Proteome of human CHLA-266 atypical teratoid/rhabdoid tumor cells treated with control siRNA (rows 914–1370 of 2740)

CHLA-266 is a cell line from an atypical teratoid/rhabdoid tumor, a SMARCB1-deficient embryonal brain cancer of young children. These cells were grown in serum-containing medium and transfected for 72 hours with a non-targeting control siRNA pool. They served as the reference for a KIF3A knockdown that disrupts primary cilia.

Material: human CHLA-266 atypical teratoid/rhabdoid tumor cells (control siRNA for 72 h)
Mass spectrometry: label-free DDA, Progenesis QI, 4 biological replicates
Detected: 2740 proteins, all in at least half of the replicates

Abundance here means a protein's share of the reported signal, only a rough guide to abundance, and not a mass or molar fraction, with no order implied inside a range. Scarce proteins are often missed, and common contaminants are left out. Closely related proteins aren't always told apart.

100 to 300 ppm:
gene,protein
ABRACL,Costars family protein ABRACL
AKR1A1,Aldo-keto reductase family 1 member A1
BOP1,Ribosome biogenesis protein BOP1
CDC5L,Cell division cycle 5-like protein
DIPK2A,Divergent protein kinase domain 2A
EMG1,Ribosomal RNA small subunit methyltransferase NEP1
EPS15,Epidermal growth factor receptor substrate 15
HSDL2,Hydroxysteroid dehydrogenase-like protein 2
LRBA,Lipopolysaccharide-responsive and beige-like anchor protein
MAN2B1,Lysosomal alpha-mannosidase
MRTO4,mRNA turnover protein 4 homolog
MSH2,DNA mismatch repair protein Msh2
NCSTN,Nicastrin
PDLIM7,PDZ and LIM domain protein 7
PNN,Pinin
PRPS2,Ribose-phosphate pyrophosphokinase 2
PSMF1,Proteasome inhibitor PI31 subunit
PYCR2,Pyrroline-5-carboxylate reductase 2
RAD23B,UV excision repair protein RAD23 homolog B
RCN1,Reticulocalbin-1
RTCB,RNA-splicing ligase RtcB homolog
SARS1,"Serine--tRNA ligase, cytoplasmic"
SORBS2,Sorbin and SH3 domain-containing protein 2
TBCA,Tubulin-specific chaperone A
TBL3,Transducin beta-like protein 3
TJP2,Tight junction protein 2
TMEM109,Voltage-gated monoatomic cation channel TMEM109
TOMM70,Mitochondrial import receptor subunit TOM70
TOR1AIP1,Torsin-1A-interacting protein 1
TUBG1,Tubulin gamma-1 chain
UPF1,Regulator of nonsense transcripts 1

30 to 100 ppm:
gene_name,protein_name
AATF,Protein AATF
ABHD11,sn-1-specific diacylglycerol lipase ABHD11
ACAD9,"Complex I assembly factor ACAD9, mitochondrial"
ACADSB,"Short/branched chain specific acyl-CoA dehydrogenase, mitochondrial"
ACIN1,Apoptotic chromatin condensation inducer in the nucleus
ACOX1,Peroxisomal acyl-coenzyme A oxidase 1
ACP2,Lysosomal acid phosphatase
ACSL4,Long-chain-fatty-acid--CoA ligase 4
ACTR1A,Alpha-centractin
ADAM10,Disintegrin and metalloproteinase domain-containing protein 10
AGL,Glycogen debranching enzyme
AK3,"GTP:AMP phosphotransferase AK3, mitochondrial"
AK4,"Adenylate kinase 4, mitochondrial"
ALDH1B1,"Aldehyde dehydrogenase X, mitochondrial"
ALDH6A1,"Methylmalonate-semialdehyde/malonate-semialdehyde dehydrogenase [acylating], mitochondrial"
ANKFY1,Rabankyrin-5
ANP32B,Acidic leucine-rich nuclear phosphoprotein 32 family member B
ANXA11,Annexin A11
ANXA3,Annexin A3
ANXA4,Annexin A4
AP1G1,AP-1 complex subunit gamma-1
AP2A2,AP-2 complex subunit alpha-2
AP2M1,AP-2 complex subunit mu
AP2S1,AP-2 complex subunit sigma
ARL3,ADP-ribosylation factor-like protein 3
ARPC1B,Actin-related protein 2/3 complex subunit 1B
ARPC3,Actin-related protein 2/3 complex subunit 3
ARPC5,Actin-related protein 2/3 complex subunit 5
ARPC5L,Actin-related protein 2/3 complex subunit 5-like protein
ASAH1,Acid ceramidase
ATL3,Atlastin-3
ATP5MF,"ATP synthase F(0) complex subunit f, mitochondrial"
ATP5MK,"ATP synthase F(0) complex subunit k, mitochondrial"
B2M,Beta-2-microglobulin
BAZ1B,Tyrosine-protein kinase BAZ1B
BCAP31,B-cell receptor-associated protein 31
BCAT1,"Branched-chain-amino-acid aminotransferase, cytosolic"
BCAT2,"Branched-chain-amino-acid aminotransferase, mitochondrial"
BLVRB,Flavin reductase (NADPH)
BOLA2,BolA-like protein 2
BRIX1,Ribosome biogenesis protein BRX1 homolog
BYSL,Bystin
CA14,Carbonic anhydrase 14
CARS2,"Probable cysteine--tRNA ligase, mitochondrial"
CASK,Peripheral plasma membrane protein CASK
CAT,Catalase
CBX1,Chromobox protein homolog 1
CBX5,Chromobox protein homolog 5
CCAR1,Cell division cycle and apoptosis regulator protein 1
CD9,CD9 antigen
CDC37,Hsp90 co-chaperone Cdc37
CDK1,Cyclin-dependent kinase 1
CDK2,Cyclin-dependent kinase 2
CHD4,Chromodomain-helicase-DNA-binding protein 4
CIRBP,Cold-inducible RNA-binding protein
CKMT1A,"Creatine kinase U-type, mitochondrial"
CLINT1,Clathrin interactor 1
CLNS1A,Methylosome subunit pICln
CLPX,"ATP-dependent clpX-like chaperone, mitochondrial"
CLTA,Clathrin light chain A
CMPK1,UMP-CMP kinase
CNP,"2',3'-cyclic-nucleotide 3'-phosphodiesterase"
COPS4,COP9 signalosome complex subunit 4
COPS8,COP9 signalosome complex subunit 8
COPZ1,Coatomer subunit zeta-1
COX5A,"Cytochrome c oxidase subunit 5A, mitochondrial"
COX6B1,Cytochrome c oxidase subunit 6B1
CPOX,"Oxygen-dependent coproporphyrinogen-III oxidase, mitochondrial"
CPSF2,Cleavage and polyadenylation specificity factor subunit 2
CPSF6,Cleavage and polyadenylation specificity factor subunit 6
CRTAP,Cartilage-associated protein
CRYZ,Quinone oxidoreductase
CSTF1,Cleavage stimulation factor subunit 1
CTBP2,C-terminal-binding protein 2
CUL1,Cullin-1
CYFIP1,Cytoplasmic FMR1-interacting protein 1
CYP26A1,Cytochrome P450 26A1
DAD1,Dolichyl-diphosphooligosaccharide--protein glycosyltransferase subunit DAD1
DAP3,Small ribosomal subunit protein mS29
DARS2,"Aspartate--tRNA ligase, mitochondrial"
DAZAP1,DAZ-associated protein 1
DCK,Deoxycytidine kinase
DCPS,m7GpppX diphosphatase
DCXR,L-xylulose reductase
DDAH1,"N(G),N(G)-dimethylarginine dimethylaminohydrolase 1"
DDX52,Probable ATP-dependent RNA helicase DDX52
DDX56,Probable ATP-dependent RNA helicase DDX56
DHCR7,7-dehydrocholesterol reductase
DLAT,"Dihydrolipoyllysine-residue acetyltransferase component of pyruvate dehydrogenase complex, mitochondrial"
DNAJA3,"DnaJ homolog subfamily A member 3, mitochondrial"
DNAJB11,DnaJ homolog subfamily B member 11
DNAJC11,DnaJ homolog subfamily C member 11
DNAJC7,DnaJ homolog subfamily C member 7
DNAJC8,DnaJ homolog subfamily C member 8
DNM2,Dynamin-2
DNPEP,Aspartyl aminopeptidase
DNTTIP2,Deoxynucleotidyltransferase terminal-interacting protein 2
DOCK7,Dedicator of cytokinesis protein 7
DPM1,Dolichol-phosphate mannosyltransferase subunit 1
DRG1,Developmentally-regulated GTP-binding protein 1
DTYMK,Thymidylate kinase
DUT,"Deoxyuridine 5'-triphosphate nucleotidohydrolase, mitochondrial"
DYNC1LI1,Cytoplasmic dynein 1 light intermediate chain 1
DYNC1LI2,Cytoplasmic dynein 1 light intermediate chain 2
ECE1,Endothelin-converting enzyme 1
ECHDC1,Ethylmalonyl-CoA decarboxylase
ECI1,"Enoyl-CoA delta isomerase 1, mitochondrial"
ECI2,Enoyl-CoA delta isomerase 2
ECPAS,Proteasome adapter and scaffold protein ECM29
EEF1E1,Eukaryotic translation elongation factor 1 epsilon-1
EHD4,EH domain-containing protein 4
EIF2A,Eukaryotic translation initiation factor 2A
EIF2AK2,"Interferon-induced, double-stranded RNA-activated protein kinase"
EIF3D,Eukaryotic translation initiation factor 3 subunit D
EIF3G,Eukaryotic translation initiation factor 3 subunit G
EIF3M,Eukaryotic translation initiation factor 3 subunit M
EIF4E,Eukaryotic translation initiation factor 4E
EIF5B,Eukaryotic translation initiation factor 5B
ELOB,Elongin-B
EMC1,ER membrane protein complex subunit 1
EMC7,Endoplasmic reticulum membrane protein complex subunit 7
EPHA4,Ephrin type-A receptor 4
ERAP2,Endoplasmic reticulum aminopeptidase 2
ERH,Enhancer of rudimentary homolog
ETHE1,"Persulfide dioxygenase ETHE1, mitochondrial"
EWSR1,RNA-binding protein EWS
EXOSC10,Exosome complex component 10
FADS2,Acyl-CoA 6-desaturase
FAHD1,"Oxaloacetate tautomerase FAHD1, mitochondrial"
FAM120A,Constitutive coactivator of PPAR-gamma-like protein 1
FARSA,Phenylalanine--tRNA ligase alpha subunit
FASTKD2,"FAST kinase domain-containing protein 2, mitochondrial"
FDPS,Farnesyl pyrophosphate synthase
FEN1,Flap endonuclease 1
FERMT2,Fermitin family homolog 2
FIP1L1,Pre-mRNA 3'-end-processing factor FIP1
FKBP2,Peptidyl-prolyl cis-trans isomerase FKBP2
FKBP5,Peptidyl-prolyl cis-trans isomerase FKBP5
FKBP8,Peptidyl-prolyl cis-trans isomerase FKBP8
FKBP9,Peptidyl-prolyl cis-trans isomerase FKBP9
FLOT2,Flotillin-2
FTH1,Ferritin heavy chain
FTSJ3,pre-rRNA 2'-O-ribose RNA methyltransferase FTSJ3
FUCA1,Tissue alpha-L-fucosidase
G3BP2,Ras GTPase-activating protein-binding protein 2
GAMT,Guanidinoacetate N-methyltransferase
GAR1,H/ACA ribonucleoprotein complex subunit 1
GDAP1,Ganglioside-induced differentiation-associated protein 1
GFPT1,Glutamine--fructose-6-phosphate aminotransferase [isomerizing] 1
GFUS,GDP-L-fucose synthase
GLG1,Golgi apparatus protein 1
GLOD4,Glyoxalase domain-containing protein 4
GLRX3,Glutaredoxin-3
GNA13,Guanine nucleotide-binding protein subunit alpha-13
GNB1,Guanine nucleotide-binding protein G(I)/G(S)/G(T) subunit beta-1
GNB2,Guanine nucleotide-binding protein G(I)/G(S)/G(T) subunit beta-2
GNPDA1,Glucosamine-6-phosphate deaminase 1
GPR89B,Golgi pH regulator B
GRB2,Growth factor receptor-bound protein 2
GRPEL1,"GrpE protein homolog 1, mitochondrial"
GRSF1,G-rich sequence factor 1
GSPT1,Eukaryotic peptide chain release factor GTP-binding subunit ERF3A
HACD3,Very-long-chain (3R)-3-hydroxyacyl-CoA dehydratase 3
HCFC1,Host cell factor 1
HEATR1,HEAT repeat-containing protein 1
HIBADH,"3-hydroxyisobutyrate dehydrogenase, mitochondrial"
HINT1,Adenosine 5'-monophosphoramidase HINT1
HINT2,Adenosine 5'-monophosphoramidase HINT2
HM13,Signal peptide peptidase
HMG20A,High mobility group protein 20A
HMGB2,High mobility group protein B2
HNRNPLL,Heterogeneous nuclear ribonucleoprotein L-like
IDH3B,"Isocitrate dehydrogenase [NAD] subunit beta, mitochondrial"
IDH3G,"Isocitrate dehydrogenase [NAD] subunit gamma, mitochondrial"
IDI1,Isopentenyl-diphosphate Delta-isomerase 1
IKBIP,Inhibitor of nuclear factor kappa-B kinase-interacting protein
IPO4,Importin-4
ITPA,Inosine triphosphate pyrophosphatase
JUP,Junction plakoglobin
KANK4,KN motif and ankyrin repeat domain-containing protein 4
KDM1A,Lysine-specific histone demethylase 1A
KIFBP,KIF-binding protein
KLC1,Kinesin light chain 1
KPNA3,Importin subunit alpha-4
KTN1,Kinectin
KYAT3,Kynurenine--oxoglutarate transaminase 3
L2HGDH,"L-2-hydroxyglutarate dehydrogenase, mitochondrial"
LAMTOR1,Ragulator complex protein LAMTOR1
LANCL1,Glutathione S-transferase LANCL1
LARP1,La-related protein 1
LAS1L,Ribosomal biogenesis protein LAS1L
LBR,Delta(14)-sterol reductase LBR
LIPA,Lysosomal acid lipase/cholesteryl ester hydrolase
LNPEP,Leucyl-cystinyl aminopeptidase
LRPAP1,Alpha-2-macroglobulin receptor-associated protein
LRRC58,Leucine-rich repeat-containing protein 58
LSM7,U6 snRNA-associated Sm-like protein LSm7
LSR,Lipolysis-stimulated lipoprotein receptor
LYN,Tyrosine-protein kinase Lyn
LYPLA1,Acyl-protein thioesterase 1
M6PR,Cation-dependent mannose-6-phosphate receptor
MAGED2,Melanoma-associated antigen D2
MCM5,DNA replication licensing factor MCM5
MESD,LRP chaperone MESD
METAP1,Methionine aminopeptidase 1
MLEC,Malectin
MMS19,MMS19 nucleotide excision repair protein homolog
MOV10,Helicase MOV-10
MRE11,Double-strand break repair protein MRE11
MRPL11,Large ribosomal subunit protein uL11m
MRPL19,Large ribosomal subunit protein bL19m
MRPL45,Large ribosomal subunit protein mL45
MRPS22,Small ribosomal subunit protein mS22
MSRA,Mitochondrial peptide methionine sulfoxide reductase
MTA1,Metastasis-associated protein MTA1
MTDH,Protein LYRIC
MTPN,Myotrophin
MYEF2,Myelin expression factor 2
NAA50,N-alpha-acetyltransferase 50
NAE1,NEDD8-activating enzyme E1 regulatory subunit
NANS,N-acetylneuraminate-9-phosphate synthase
NAXE,NAD(P)H-hydrate epimerase
NCBP1,Nuclear cap-binding protein subunit 1
NDUFA10,"NADH dehydrogenase [ubiquinone] 1 alpha subcomplex subunit 10, mitochondrial"
NDUFA13,NADH dehydrogenase [ubiquinone] 1 alpha subcomplex subunit 13
NDUFA5,NADH dehydrogenase [ubiquinone] 1 alpha subcomplex subunit 5
NDUFA8,NADH dehydrogenase [ubiquinone] 1 alpha subcomplex subunit 8
NDUFB10,NADH dehydrogenase [ubiquinone] 1 beta subcomplex subunit 10
NDUFB9,NADH dehydrogenase [ubiquinone] 1 beta subcomplex subunit 9
NDUFS7,"NADH dehydrogenase [ubiquinone] iron-sulfur protein 7, mitochondrial"
NDUFV2,"NADH dehydrogenase [ubiquinone] flavoprotein 2, mitochondrial"
NEDD4L,E3 ubiquitin-protein ligase NEDD4-like
NEDD8,Ubiquitin-like protein NEDD8
NHP2,H/ACA ribonucleoprotein complex subunit 2
NIFK,MKI67 FHA domain-interacting nucleolar phosphoprotein
NIPSNAP2,Protein NipSnap homolog 2
NIT2,Omega-amidase NIT2
NMT1,Glycylpeptide N-tetradecanoyltransferase 1
NOL11,Nucleolar protein 11
NOMO2,BOS complex subunit NOMO2
NPC2,NPC intracellular cholesterol transporter 2
NPTN,Neuroplastin
NQO2,Ribosyldihydronicotinamide dehydrogenase [quinone]
NRP2,Neuropilin-2
NSDHL,"Sterol-4-alpha-carboxylate 3-dehydrogenase, decarboxylating"
NSFL1C,NSFL1 cofactor p47
NT5DC2,5'-nucleotidase domain-containing protein 2
NUFIP2,FMR1-interacting protein NUFIP2
NUMA1,Nuclear mitotic apparatus protein 1
NUP107,Nuclear pore complex protein Nup107
NUP153,Nuclear pore complex protein Nup153
NUP160,Nuclear pore complex protein Nup160
NUP188,Nucleoporin NUP188
NUP205,Nuclear pore complex protein Nup205
NUP43,Nucleoporin Nup43
NUP54,Nucleoporin p54
NUP88,Nuclear pore complex protein Nup88
NUP98,Nuclear pore complex protein Nup98-Nup96
NXN,Nucleoredoxin
OGDH,2-oxoglutarate dehydrogenase complex component E1
OSBP,Oxysterol-binding protein 1
PAFAH1B2,Platelet-activating factor acetylhydrolase IB subunit alpha2
PAPSS1,Bifunctional 3'-phosphoadenosine 5'-phosphosulfate synthase 1
PAWR,PRKC apoptosis WT1 regulator protein
PCK2,"Phosphoenolpyruvate carboxykinase [GTP], mitochondrial"
PDCD5,Programmed cell death protein 5
PDE12,"2',5'-phosphodiesterase 12"
PDGFRA,Platelet-derived growth factor receptor alpha
PDS5A,Sister chromatid cohesion protein PDS5 homolog A
PES1,Pescadillo homolog
PFDN2,Prefoldin subunit 2
PFKM,"ATP-dependent 6-phosphofructokinase, muscle type"
PGM2,Phosphopentomutase
PICALM,Phosphatidylinositol-binding clathrin assembly protein
PIN1,Peptidyl-prolyl cis-trans isomerase NIMA-interacting 1
PLBD2,Putative phospholipase B-like 2
POFUT1,GDP-fucose protein O-fucosyltransferase 1
POLDIP2,Polymerase delta-interacting protein 2
POLR1C,DNA-directed RNA polymerases I and III subunit RPAC1
POLR1G,DNA-directed RNA polymerase I subunit RPA34
POLR2B,DNA-directed RNA polymerase II subunit RPB2
PPIG,Peptidyl-prolyl cis-trans isomerase G
PPP1CB,Serine/threonine-protein phosphatase PP1-beta catalytic subunit
PPP1R7,Protein phosphatase 1 regulatory subunit 7
PPP2R2A,Serine/threonine-protein phosphatase 2A 55 kDa regulatory subunit B alpha isoform
PPP4C,Serine/threonine-protein phosphatase 4 catalytic subunit
PPP5C,Serine/threonine-protein phosphatase 5
PRCP,Lysosomal Pro-X carboxypeptidase
PREP,Prolyl endopeptidase
PRKAR2A,cAMP-dependent protein kinase type II-alpha regulatory subunit
PRKCA,Protein kinase C alpha type
PRMT5,Protein arginine N-methyltransferase 5
PRPF4,U4/U6 small nuclear ribonucleoprotein Prp4
PSAT1,Phosphoserine aminotransferase
PSMB4,Proteasome subunit beta type-4
PSMD5,26S proteasome non-ATPase regulatory subunit 5
PSMD6,26S proteasome non-ATPase regulatory subunit 6
PTCD3,Small ribosomal subunit protein mS39
PTPA,Serine/threonine-protein phosphatase 2A activator
PTPRG,Receptor-type tyrosine-protein phosphatase gamma
PUM3,Pumilio homolog 3
QTRT2,Queuine tRNA-ribosyltransferase accessory subunit 2
RAB10,Ras-related protein Rab-10
RAB1B,Ras-related protein Rab-1B
RAB21,Ras-related protein Rab-21
RAB34,Ras-related protein Rab-34
RAB6A,Ras-related protein Rab-6A
RAD50,DNA repair protein RAD50
RAE1,mRNA export factor RAE1
RANBP1,Ran-specific GTPase-activating protein
RBM25,RNA-binding protein 25
RBM3,RNA-binding protein 3
RBP7,Retinoid-binding protein 7
RFC2,Replication factor C subunit 2
RFC3,Replication factor C subunit 3
RHOT2,Mitochondrial Rho GTPase 2
RIOX1,Ribosomal oxygenase 1
RNPEP,Aminopeptidase B
RPF2,Ribosome production factor 2 homolog
RPL32,Large ribosomal subunit protein eL32
RPL36AL,Ribosomal protein eL42-like
RPRD1B,Regulation of nuclear pre-mRNA domain-containing protein 1B
RPS27,Small ribosomal subunit protein eS27
RPS6KA5,Ribosomal protein S6 kinase alpha-5
RRP9,U3 small nucleolar RNA-interacting protein 2
RRS1,Ribosome biogenesis regulatory protein homolog
RSU1,Ras suppressor protein 1
RTN3,Reticulon-3
RTRAF,"RNA transcription, translation and transport factor protein"
S100A13,Protein S100-A13
SACM1L,Phosphatidylinositol-3-phosphatase SAC1
SAMM50,Sorting and assembly machinery component 50 homolog
SAP18,Histone deacetylase complex subunit SAP18
SARS2,"Serine--tRNA ligase, mitochondrial"
SART3,"Spliceosome associated factor 3, U4/U6 recycling protein"
SCARB2,Lysosome membrane protein 2
SCFD1,Sec1 family domain-containing protein 1
SCO1,"Protein SCO1 homolog, mitochondrial"
SDHB,"Succinate dehydrogenase [ubiquinone] iron-sulfur subunit, mitochondrial"
SEC13,Protein SEC13 homolog
SEC23IP,SEC23-interacting protein
SEC24C,Protein transport protein Sec24C
SERPINB6,Serpin B6
SETD3,Actin-histidine N-methyltransferase
SF3B2,Splicing factor 3B subunit 2
SGTA,Small glutamine-rich tetratricopeptide repeat-containing protein alpha
SLC1A5,Neutral amino acid transporter B(0)
SLC25A10,Mitochondrial dicarboxylate carrier
SLC30A7,Zinc transporter 7
SLC38A2,Sodium-coupled neutral amino acid symporter 2
SMARCA1,SWI/SNF-related matrix-associated actin-dependent regulator of chromatin subfamily A member 1
SMC2,Structural maintenance of chromosomes protein 2
SMC3,Structural maintenance of chromosomes protein 3
SMC4,Structural maintenance of chromosomes protein 4
SMCHD1,Structural maintenance of chromosomes flexible hinge domain-containing protein 1
SNRPE,Small nuclear ribonucleoprotein E
SNX5,Sorting nexin-5
SOD2,"Superoxide dismutase [Mn], mitochondrial"
SPAG9,C-Jun-amino-terminal kinase-interacting protein 4
SQLE,Squalene monooxygenase
SQSTM1,Sequestosome-1
SRI,Sorcin
SRP68,Signal recognition particle subunit SRP68
SRP72,Signal recognition particle subunit SRP72
SRPRA,Signal recognition particle receptor subunit alpha
SSR1,Translocon-associated protein subunit alpha
STAT1,Signal transducer and activator of transcription 1-alpha/beta
STK24,Serine/threonine-protein kinase 24
STK26,Serine/threonine-protein kinase 26
STT3B,Dolichyl-diphosphooligosaccharide--protein glycosyltransferase subunit STT3B
SUCLA2,"Succinate--CoA ligase [ADP-forming] subunit beta, mitochondrial"
SUGT1,Protein SGT1 homolog
SUPT6H,Transcription elongation factor SPT6
TAF15,TATA-binding protein-associated factor 2N
TBCB,Tubulin-folding cofactor B
TBL2,Transducin beta-like protein 2
TCEA1,Transcription elongation factor A protein 1
TENM3,Teneurin-3
THRAP3,Thyroid hormone receptor-associated protein 3
TIMM50,Mitochondrial import inner membrane translocase subunit TIM50
TLK2,Serine/threonine-protein kinase tousled-like 2
TLN2,Talin-2
TM9SF2,Transmembrane 9 superfamily member 2
TMED7,Transmembrane emp24 domain-containing protein 7
TMED9,Transmembrane emp24 domain-containing protein 9
TMEM165,Putative divalent cation/proton antiporter TMEM165
TMEM43,Transmembrane protein 43
TMOD3,Tropomodulin-3
TOMM34,Mitochondrial import receptor subunit TOM34
TOP2B,DNA topoisomerase 2-beta
TPP2,Tripeptidyl-peptidase 2
TRIM25,E3 ubiquitin/ISG15 ligase TRIM25
TRIP12,E3 ubiquitin-protein ligase TRIP12
TSR1,Pre-rRNA-processing protein TSR1 homolog
TWF1,Twinfilin-1
TWF2,Twinfilin-2
TXNRD1,"Thioredoxin reductase 1, cytoplasmic"
U2AF1,Splicing factor U2AF 35 kDa subunit
UBE2I,SUMO-conjugating enzyme UBC9
UBE2V1,Ubiquitin-conjugating enzyme E2 variant 1
UBTF,Nucleolar transcription factor 1
UGDH,UDP-glucose 6-dehydrogenase
UGP2,UTP--glucose-1-phosphate uridylyltransferase
UNC45A,Protein unc-45 homolog A
USP10,Ubiquitin carboxyl-terminal hydrolase 10
USP39,Ubiquitin carboxyl-terminal hydrolase 39
UTP4,U3 small nucleolar RNA-associated protein 4 homolog
VAPB,Vesicle-associated membrane protein-associated protein B/C
VAT1,Synaptic vesicle membrane protein VAT-1 homolog
VGF,Neurosecretory protein VGF
VPS26A,Vacuolar protein sorting-associated protein 26A
VPS29,Vacuolar protein sorting-associated protein 29
VPS4B,Vacuolar protein sorting-associated protein 4B
VRK1,Serine/threonine-protein kinase VRK1
WASHC5,WASH complex subunit 5
WDR12,Ribosome biogenesis protein WDR12
WDR36,WD repeat-containing protein 36
WDR77,Methylosome protein WDR77
XPNPEP1,Xaa-Pro aminopeptidase 1
XPO5,Exportin-5
YARS2,"Tyrosine--tRNA ligase, mitochondrial"
YWHAG,14-3-3 protein gamma
ZC3HAV1,Zinc finger CCCH-type antiviral protein 1
ZFR,Zinc finger RNA-binding protein
ZMPSTE24,CAAX prenyl protease 1 homolog
ZNF207,BUB3-interacting and GLEBS motif-containing protein ZNF207